== Plasmodium falciparum PF3D7_0419800 (60S ribosomal protein L7ae/L30e, putative) ==

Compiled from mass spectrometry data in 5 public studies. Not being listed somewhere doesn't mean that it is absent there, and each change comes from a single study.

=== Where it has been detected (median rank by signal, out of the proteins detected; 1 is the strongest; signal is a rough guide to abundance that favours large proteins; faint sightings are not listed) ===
* gametocytes	no. 440 of 4300 (1 study)
* asexual blood stage (Plasmodium falciparum with Homo sapiens)	no. 780 of 5900 (1 study)
* cultured cells	no. 930 of 3800 (2 studies, 720 to 1100)
* stage V gametocytes	no. 760 of 2300 (1 study)
* cultured cells (Plasmodium falciparum with Homo sapiens)	no. 1300 of 2500 (1 study)